## Cavia porcellus Uncharacterized protein (WDR7)

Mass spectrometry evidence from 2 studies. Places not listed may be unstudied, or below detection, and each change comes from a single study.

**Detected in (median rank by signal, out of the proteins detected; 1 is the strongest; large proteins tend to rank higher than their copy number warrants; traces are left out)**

  retina  #590 of 6600 (1 study)
  choroid  #3200 of 6700 (1 study)
  sclera  #3400 of 6100 (1 study)

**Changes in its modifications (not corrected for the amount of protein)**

  S935 phosphorylation (XP_013012629.1): SB p38 inhibitor treatment vs no inhibitor, both in aortic constriction plus isoproterenol heart failure — left ventricle free wall of guinea pig hearts — 1.3-fold higher (n=4)
  T926 phosphorylation (XP_013012629.1): aortic constriction plus isoproterenol heart failure vs sham control — left ventricle free wall of guinea pig hearts — 2.1-fold lower (n=4)
  T926 phosphorylation (XP_013012629.1): SB p38 inhibitor treatment vs no inhibitor, both in aortic constriction plus isoproterenol heart failure — left ventricle free wall of guinea pig hearts — 1.8-fold higher (n=4)